## Mus musculus Tulp2 (Tubby-related protein 2) [P46686]

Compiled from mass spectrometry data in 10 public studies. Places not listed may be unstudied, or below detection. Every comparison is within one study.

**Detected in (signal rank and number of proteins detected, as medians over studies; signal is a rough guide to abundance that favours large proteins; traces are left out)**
  testis | no. 1600 of 5200 (7 studies, 990 to 5900)
  round spermatids | no. 1900 of 6100 (2 studies, 1500 to 2300)

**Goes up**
  round spermatids vs late diplotene spermatocytes, in sorted male germ cells from mouse testis: quantified only in Round spermatids (n=3)

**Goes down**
  human aromatase overexpression (AROM+) vs wild type, in testis of 11-month-old male mice: 3.8x (n=3)
  Mov10l1 conditional knockout vs littermate control, in testes of adult mice: 3.3x (n=5)
  NHWD870 (4 mg/kg, 3 weeks) vs untreated, in testis of six-week-old male C57 mice: 1.4x (n=3)